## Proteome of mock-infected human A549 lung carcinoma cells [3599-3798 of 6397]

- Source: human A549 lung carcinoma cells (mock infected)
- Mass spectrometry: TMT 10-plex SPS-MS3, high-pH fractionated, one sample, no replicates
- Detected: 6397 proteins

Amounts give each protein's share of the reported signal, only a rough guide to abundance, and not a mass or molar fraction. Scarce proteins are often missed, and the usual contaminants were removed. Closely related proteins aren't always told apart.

3599. INA (Alpha-internexin) [52 ppm]
3600. LTBR (Tumor necrosis factor receptor superfamily member 3) [52 ppm]
3601. SLC12A7 (Solute carrier family 12 member 7) [52 ppm]
3602. ENDOD1 (Endonuclease domain-containing 1 protein) [52 ppm]
3603. BABAM2 (BRISC and BRCA1-A complex member 2) [52 ppm]
3604. CHTF18 (Chromosome transmission fidelity protein 18 homolog) [52 ppm]
3605. SMAP1 (Stromal membrane-associated protein 1) [52 ppm]
3606. ITPRID2 (Protein ITPRID2) [52 ppm]
3607. SMG6 (Telomerase-binding protein EST1A) [52 ppm]
3608. POLR3D (DNA-directed RNA polymerase III subunit RPC4) [52 ppm]
3609. KAT8 (Histone acetyltransferase KAT8) [52 ppm]
3610. PIN1 (Peptidyl-prolyl cis-trans isomerase NIMA-interacting 1) [52 ppm]
3611. POLR3C (DNA-directed RNA polymerase III subunit RPC3) [52 ppm]
3612. FNDC3A (Fibronectin type-III domain-containing protein 3A) [52 ppm]
3613. MTRR (Methionine synthase reductase) [52 ppm]
3614. NT5DC2 (5'-nucleotidase domain-containing protein 2) [52 ppm]
3615. DTD1 (D-aminoacyl-tRNA deacylase 1) [52 ppm]
3616. DPH5 (Diphthine methyl ester synthase) [52 ppm]
3617. SLC39A6 (Zinc transporter ZIP6) [52 ppm]
3618. MAN1B1 (Endoplasmic reticulum mannosyl-oligosaccharide 1,2-alpha-mannosidase) [52 ppm]
3619. UNK (RING finger protein unkempt homolog) [52 ppm]
3620. BLOC1S2 (Biogenesis of lysosome-related organelles complex 1 subunit 2) [52 ppm]
3621. CHCHD2 (Coiled-coil-helix-coiled-coil-helix domain-containing protein 2) [52 ppm]
3622. TMEM205 (Transmembrane protein 205) [52 ppm]
3623. HEBP2 (Heme-binding protein 2) [52 ppm]
3624. SLC38A2 (Sodium-coupled neutral amino acid symporter 2) [51 ppm]
3625. EXOSC1 (Exosome complex component CSL4) [51 ppm]
3626. REXO4 (RNA exonuclease 4) [51 ppm]
3627. EXOG (Nuclease EXOG, mitochondrial) [51 ppm]
3628. DHRS4 (Dehydrogenase/reductase SDR family member 4) [51 ppm]
3629. GNG5 (Guanine nucleotide-binding protein G(I)/G(S)/G(O) subunit gamma-5) [51 ppm]
3630. DENR (Density-regulated protein) [51 ppm]
3631. TNRC6B (Trinucleotide repeat-containing gene 6B protein) [51 ppm]
3632. OBI1 (ORC ubiquitin ligase 1) [51 ppm]
3633. MRPL50 (Large ribosomal subunit protein mL50) [51 ppm]
3634. PTPRM (Receptor-type tyrosine-protein phosphatase mu) [51 ppm]
3635. KGD4 (Alpha-ketoglutarate dehydrogenase component 4) [51 ppm]
3636. ARID1B (AT-rich interactive domain-containing protein 1B) [51 ppm]
3637. TUBAL3 (Tubulin alpha chain-like 3) [51 ppm]
3638. GOLGA7 (Golgin subfamily A member 7) [51 ppm]
3639. AP4S1 (AP-4 complex subunit sigma-1) [51 ppm]
3640. NUDCD2 (NudC domain-containing protein 2) [51 ppm]
3641. WBP2 (WW domain-binding protein 2) [51 ppm]
3642. REPIN1 (DNA-binding protein REPIN1) [51 ppm]
3643. TRAPPC4 (Trafficking protein particle complex subunit 4) [51 ppm]
3644. ENY2 (Transcription and mRNA export factor ENY2) [51 ppm]
3645. COX20 (Cytochrome c oxidase assembly protein COX20, mitochondrial) [51 ppm]
3646. YBEY (Endoribonuclease YbeY) [50 ppm]
3647. TTI2 (TELO2-interacting protein 2) [50 ppm]
3648. PTDSS1 (Phosphatidylserine synthase 1) [50 ppm]
3649. KIAA1217 (Sickle tail protein homolog) [50 ppm]
3650. RNF25 (E3 ubiquitin-protein ligase RNF25) [50 ppm]
3651. ZNF614 (Zinc finger protein 614) [50 ppm]
3652. MRPL10 (Large ribosomal subunit protein uL10m) [50 ppm]
3653. OPLAH (5-oxoprolinase) [50 ppm]
3654. NRP2 (Neuropilin-2) [50 ppm]
3655. SMARCA2 (SWI/SNF-related matrix-associated actin-dependent regulator of chromatin subfamily A member 2) [50 ppm]
3656. DNAJC17 (DnaJ homolog subfamily C member 17) [50 ppm]
3657. MRPL41 (Large ribosomal subunit protein mL41) [50 ppm]
3658. ANK3 (Ankyrin-3) [50 ppm]
3659. DYNC2H1 (Cytoplasmic dynein 2 heavy chain 1) [50 ppm]
3660. XPR1 (Solute carrier family 53 member 1) [50 ppm]
3661. MT-ND4 (NADH-ubiquinone oxidoreductase chain 4) [50 ppm]
3662. SLC25A4 (ADP/ATP translocase 1) [50 ppm]
3663. ARAP1 (Arf-GAP with Rho-GAP domain, ANK repeat and PH domain-containing protein 1) [50 ppm]
3664. ATF2 (Cyclic AMP-dependent transcription factor ATF-2) [50 ppm]
3665. AP3S1 (AP-3 complex subunit sigma-1) [50 ppm]
3666. ENDOG (Endonuclease G, mitochondrial) [50 ppm]
3667. P3H2 (Prolyl 3-hydroxylase 2) [50 ppm]
3668. MRPS11 (Small ribosomal subunit protein uS11m) [50 ppm]
3669. GLTP (Glycolipid transfer protein) [50 ppm]
3670. IPO8 (Importin-8) [50 ppm]
3671. HAUS4 (HAUS augmin-like complex subunit 4) [50 ppm]
3672. RBBP9 (Serine hydrolase RBBP9) [50 ppm]
3673. RRP36 (Ribosomal RNA processing protein 36 homolog) [50 ppm]
3674. KAT7 (Histone acetyltransferase KAT7) [50 ppm]
3675. CCNB2 (G2/mitotic-specific cyclin-B2) [50 ppm]
3676. KDM5C (Lysine-specific demethylase 5C) [50 ppm]
3677. LONP2 (Lon protease homolog 2, peroxisomal) [50 ppm]
3678. C11orf68 (UPF0696 protein C11orf68) [50 ppm]
3679. SUSD2 (Sushi domain-containing protein 2) [50 ppm]
3680. PRPF38A (Pre-mRNA-splicing factor 38A) [50 ppm]
3681. DAD1 (Dolichyl-diphosphooligosaccharide--protein glycosyltransferase subunit DAD1) [50 ppm]
3682. FAM210A (Protein FAM210A) [50 ppm]
3683. CDH17 (Cadherin-17) [50 ppm]
3684. KATNA1 (Katanin p60 ATPase-containing subunit A1) [50 ppm]
3685. NDUFA11 (NADH dehydrogenase [ubiquinone] 1 alpha subcomplex subunit 11) [50 ppm]
3686. AVL9 (Late secretory pathway protein AVL9 homolog) [50 ppm]
3687. IFT172 (Intraflagellar transport protein 172 homolog) [49 ppm]
3688. COQ8A (Atypical kinase COQ8A, mitochondrial) [49 ppm]
3689. PSMD10 (26S proteasome non-ATPase regulatory subunit 10) [49 ppm]
3690. RECQL5 (ATP-dependent DNA helicase Q5) [49 ppm]
3691. TOE1 (Target of EGR1 protein 1) [49 ppm]
3692. GIGYF1 (GRB10-interacting GYF protein 1) [49 ppm]
3693. CTSL (Procathepsin L) [49 ppm]
3694. WDR4 (tRNA (guanine-N(7)-)-methyltransferase non-catalytic subunit WDR4) [49 ppm]
3695. SNAP25 (Synaptosomal-associated protein 25) [49 ppm]
3696. SPDL1 (Protein Spindly) [49 ppm]
3697. HNF4A (Hepatocyte nuclear factor 4-alpha) [49 ppm]
3698. RIOK1 (Serine/threonine-protein kinase RIO1) [49 ppm]
3699. FNTB (Protein farnesyltransferase subunit beta) [49 ppm]
3700. PANK2 (Pantothenate kinase 2, mitochondrial) [49 ppm]
3701. GABARAPL2 (Gamma-aminobutyric acid receptor-associated protein-like 2) [49 ppm]
3702. ERCC2 (General transcription and DNA repair factor IIH helicase subunit XPD) [49 ppm]
3703. SRCAP (Helicase SRCAP) [49 ppm]
3704. DCDC2 (Doublecortin domain-containing protein 2) [49 ppm]
3705. SSU72 (RNA polymerase II subunit A C-terminal domain phosphatase SSU72) [49 ppm]
3706. PROSER2 (Proline and serine-rich protein 2) [49 ppm]
3707. EPHB2 (Ephrin type-B receptor 2) [49 ppm]
3708. WDR46 (WD repeat-containing protein 46) [49 ppm]
3709. INTS5 (Integrator complex subunit 5) [49 ppm]
3710. ISCU (Iron-sulfur cluster assembly enzyme ISCU) [49 ppm]
3711. METTL26 (Methyltransferase-like 26) [49 ppm]
3712. STAG1 (Cohesin subunit SA-1) [49 ppm]
3713. KIF20B (Kinesin-like protein KIF20B) [49 ppm]
3714. ACSS1 (Acetyl-coenzyme A synthetase 2-like, mitochondrial) [49 ppm]
3715. ELF3 (ETS-related transcription factor Elf-3) [49 ppm]
3716. TOR3A (Torsin-3A) [49 ppm]
3717. AGMAT (Guanidino acid hydrolase, mitochondrial) [49 ppm]
3718. PRKRIP1 (PRKR-interacting protein 1) [49 ppm]
3719. MORC3 (MORC family CW-type zinc finger protein 3) [49 ppm]
3720. NEK7 (Serine/threonine-protein kinase Nek7) [49 ppm]
3721. NANP (N-acylneuraminate-9-phosphatase) [49 ppm]
3722. MMAB (Corrinoid adenosyltransferase MMAB) [49 ppm]
3723. NDUFB8 (NADH dehydrogenase [ubiquinone] 1 beta subcomplex subunit 8, mitochondrial) [49 ppm]
3724. DMTN (Dematin) [49 ppm]
3725. CTSC (Dipeptidyl peptidase 1) [48 ppm]
3726. LSM6 (U6 snRNA-associated Sm-like protein LSm6) [48 ppm]
3727. GTPBP1 (GTP-binding protein 1) [48 ppm]
3728. RBFOX2 (RNA binding protein fox-1 homolog 2) [48 ppm]
3729. C11orf98 (Uncharacterized protein C11orf98) [48 ppm]
3730. MRPL53 (Large ribosomal subunit protein mL53) [48 ppm]
3731. ZNF768 (Zinc finger protein 768) [48 ppm]
3732. PROCR (Endothelial protein C receptor) [48 ppm]
3733. MED15 (Mediator of RNA polymerase II transcription subunit 15) [48 ppm]
3734. PEF1 (Peflin) [48 ppm]
3735. TOMM20 (Mitochondrial import receptor subunit TOM20 homolog) [48 ppm]
3736. DAGLB (Diacylglycerol lipase-beta) [48 ppm]
3737. INTS9 (Integrator complex subunit 9) [48 ppm]
3738. PFKFB2 (6-phosphofructo-2-kinase/fructose-2,6-bisphosphatase 2) [48 ppm]
3739. RDH13 (Retinol dehydrogenase 13) [48 ppm]
3740. ZNF579 (Zinc finger protein 579) [48 ppm]
3741. GPAT4 (Glycerol-3-phosphate acyltransferase 4) [48 ppm]
3742. GPC6 (Glypican-6) [48 ppm]
3743. POLR3F (DNA-directed RNA polymerase III subunit RPC6) [48 ppm]
3744. GNAI1 (Guanine nucleotide-binding protein G(i) subunit alpha-1) [48 ppm]
3745. TRIM3 (Tripartite motif-containing protein 3) [48 ppm]
3746. ANAPC5 (Anaphase-promoting complex subunit 5) [48 ppm]
3747. TSPYL5 (Testis-specific Y-encoded-like protein 5) [48 ppm]
3748. TUBA8 (Tubulin alpha-8 chain) [48 ppm]
3749. PPP2CA (Serine/threonine-protein phosphatase 2A catalytic subunit alpha isoform) [48 ppm]
3750. HMGCL (Hydroxymethylglutaryl-CoA lyase, mitochondrial) [48 ppm]
3751. RPIA (Ribose-5-phosphate isomerase) [48 ppm]
3752. TACO1 (Translational activator of cytochrome c oxidase 1) [48 ppm]
3753. EPB41L1 (Band 4.1-like protein 1) [48 ppm]
3754. ETHE1 (Persulfide dioxygenase ETHE1, mitochondrial) [48 ppm]
3755. ISYNA1 (Inositol-3-phosphate synthase 1) [47 ppm]
3756. CYFIP2 (Cytoplasmic FMR1-interacting protein 2) [47 ppm]
3757. OFD1 (Centriole and centriolar satellite protein OFD1) [47 ppm]
3758. NAA20 (N-alpha-acetyltransferase 20) [47 ppm]
3759. SPOUT1 (28S rRNA (uridine-N(3))-methyltransferase) [47 ppm]
3760. CFH (Complement factor H) [47 ppm]
3761. RABEPK (Rab9 effector protein with kelch motifs) [47 ppm]
3762. TPMT (Thiopurine S-methyltransferase) [47 ppm]
3763. PIP4P1 (Type 1 phosphatidylinositol 4,5-bisphosphate 4-phosphatase) [47 ppm]
3764. KMT2D (Histone-lysine N-methyltransferase 2D) [47 ppm]
3765. MNAT1 (CDK-activating kinase assembly factor MAT1) [47 ppm]
3766. FKBP11 (Peptidyl-prolyl cis-trans isomerase FKBP11) [47 ppm]
3767. NUDT4 (Diphosphoinositol polyphosphate phosphohydrolase 2) [47 ppm]
3768. MECR (Enoyl-[acyl-carrier-protein] reductase, mitochondrial) [47 ppm]
3769. BAG4 (BAG family molecular chaperone regulator 4) [47 ppm]
3770. EP300 (Histone acetyltransferase p300) [47 ppm]
3771. NOPCHAP1 (NOP protein chaperone 1) [47 ppm]
3772. TSEN2 (tRNA-splicing endonuclease subunit Sen2) [47 ppm]
3773. MRPL27 (Large ribosomal subunit protein bL27m) [47 ppm]
3774. ANKRD40 (Ankyrin repeat domain-containing protein 40) [47 ppm]
3775. GATM (Glycine amidinotransferase, mitochondrial) [47 ppm]
3776. PCDH9 (Protocadherin-9) [47 ppm]
3777. TMEM164 (Transmembrane protein 164) [47 ppm]
3778. NDUFB4 (NADH dehydrogenase [ubiquinone] 1 beta subcomplex subunit 4) [47 ppm]
3779. METTL14 (N(6)-adenosine-methyltransferase non-catalytic subunit METTL14) [47 ppm]
3780. ATAD5 (ATPase family AAA domain-containing protein 5) [47 ppm]
3781. ADGRE5 (Adhesion G protein-coupled receptor E5) [47 ppm]
3782. MTX3 (Metaxin-3) [47 ppm]
3783. RFK (Riboflavin kinase) [47 ppm]
3784. STX12 (Syntaxin-12) [47 ppm]
3785. CNTNAP3B (Contactin-associated protein-like 3B) [47 ppm]
3786. LHPP (Phospholysine phosphohistidine inorganic pyrophosphate phosphatase) [47 ppm]
3787. CHTOP (Chromatin target of PRMT1 protein) [47 ppm]
3788. GPD1L (Glycerol-3-phosphate dehydrogenase 1-like protein) [47 ppm]
3789. NUP35 (Nucleoporin NUP35) [47 ppm]
3790. SMIM12 (Small integral membrane protein 12) [47 ppm]
3791. BLTP3B (Bridge-like lipid transfer protein family member 3B) [47 ppm]
3792. SLC25A15 (Mitochondrial ornithine transporter 1) [47 ppm]
3793. TAOK2 (Serine/threonine-protein kinase TAO2) [47 ppm]
3794. GTF2H1 (General transcription factor IIH subunit 1) [47 ppm]
3795. RTN4IP1 (NAD(P)H oxidoreductase RTN4IP1, mitochondrial) [47 ppm]
3796. CREB1 (Cyclic AMP-responsive element-binding protein 1) [47 ppm]
3797. GGCX (Vitamin K-dependent gamma-carboxylase) [47 ppm]
3798. DPY30 (Protein dpy-30 homolog) [47 ppm]